Title: Canis lupus ATP binding cassette subfamily B member 8 (ABCB8)

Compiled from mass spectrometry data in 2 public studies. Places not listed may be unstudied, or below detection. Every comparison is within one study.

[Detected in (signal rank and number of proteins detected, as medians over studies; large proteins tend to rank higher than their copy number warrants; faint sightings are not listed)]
endothelial colony-forming cells; no. 2800 of 7200 (1 study)

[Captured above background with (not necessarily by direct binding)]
claudin 10b pull-down vs GFP alone — anti-GFP pull-downs from MDCK-C7 cells expressing tagged human claudins or GFP — 3.8x (n=4)
claudin 24 pull-down vs GFP alone — anti-GFP pull-downs from MDCK-C7 cells expressing tagged human claudins or GFP — 2.3x (n=4)
claudin 5 pull-down vs GFP alone — anti-GFP pull-downs from MDCK-C7 cells expressing tagged human claudins or GFP — 2.9x (n=4)
claudin 9 pull-down vs GFP alone — anti-GFP pull-downs from MDCK-C7 cells expressing tagged human claudins or GFP — 2.3x (n=4)